# Drosophila melanogaster Adss, Adenylosuccinate synthetase

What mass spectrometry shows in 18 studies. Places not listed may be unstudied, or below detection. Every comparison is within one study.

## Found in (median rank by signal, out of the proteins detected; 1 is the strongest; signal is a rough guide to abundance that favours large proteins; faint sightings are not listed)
  S2R+ cells [rank 280 of 4200 (1 study)]
  preblastoderm embryo extract [rank 340 of 2500 (1 study)]
  prepupa [rank 650 of 6900 (1 study)]
  embryo [rank 470 of 1600 (1 study)]
  head [rank 760 of 3800 (3 studies, 400 to 1200)]
  larva [rank 890 of 5100 (2 studies, 600 to 1200)]
  whole body [rank 720 of 3100 (3 studies, 620 to 920)]
  midgut [rank 600 of 1400 (3 studies, 390 to 700)]
  S2 cells (Drosophila melanogaster with Cricket paralysis virus) [rank 640 of 1400 (1 study)]
  S2 cells [rank 660 of 1400 (1 study)]
  testis [rank 1600 of 5700 (1 study)]
  flight muscle [rank 1500 of 2200 (1 study)]

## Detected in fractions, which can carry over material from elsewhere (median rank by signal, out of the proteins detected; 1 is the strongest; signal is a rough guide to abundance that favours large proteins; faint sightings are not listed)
  L2-4 cells, cytoplasm [rank 190 of 3300 (1 study)]
  L2-4 cells, membranes [rank 320 of 3900 (1 study)]
  L2-4 cells, soluble nuclear extract [rank 480 of 3800 (1 study)]
  L2-4 cells, chromatin [rank 480 of 3400 (1 study)]

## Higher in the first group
  dissected guts of adult female Drosophila melanogaster; P. entomophila infection (16 h) vs uninfected: 1.5x (n=5)